== Burkholderia cenocepacia BCAL0020 (Branched-chain amino acid ABC transporter periplasmic substrate binding protein) [B4E577] ==

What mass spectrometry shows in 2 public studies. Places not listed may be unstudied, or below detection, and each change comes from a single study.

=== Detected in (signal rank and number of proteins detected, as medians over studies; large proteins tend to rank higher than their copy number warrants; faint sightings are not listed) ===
cultured cells | #620 of 2200 (2 studies, 530 to 710)

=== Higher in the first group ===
pglL complemented vs pglL deletion — Burkholderia cenocepacia K56-2 whole cells grown in LB — 1.6-fold (n=5)

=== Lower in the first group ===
pglL deletion vs wild type — Burkholderia cenocepacia K56-2 whole cells grown in LB — 1.8-fold (n=5)
OGC deletion vs wild type — Burkholderia cenocepacia K56-2 whole cells grown in LB — 2.1-fold (n=5)
pglL and OGC double deletion vs wild type — Burkholderia cenocepacia K56-2 whole cells grown in LB — 2-fold (n=5)